# Sus scrofa TTL Tubulin--tyrosine ligase

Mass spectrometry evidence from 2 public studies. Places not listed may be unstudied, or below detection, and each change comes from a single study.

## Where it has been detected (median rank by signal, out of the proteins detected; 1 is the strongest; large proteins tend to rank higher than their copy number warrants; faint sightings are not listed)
  caudate nucleus: #3000 of 5100 (1 study)
  cerebral cortex: #3100 of 4600 (1 study)

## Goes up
  6 months vs 0 months old, large-body Lijiang pigs [longissimus dorsi muscle of large-body Lijiang pigs]: 2.5-fold (n=3)
  6 months vs 0 months old, small-body Lijiang pigs [longissimus dorsi muscle of small-body Lijiang pigs]: 4.6-fold (n=3)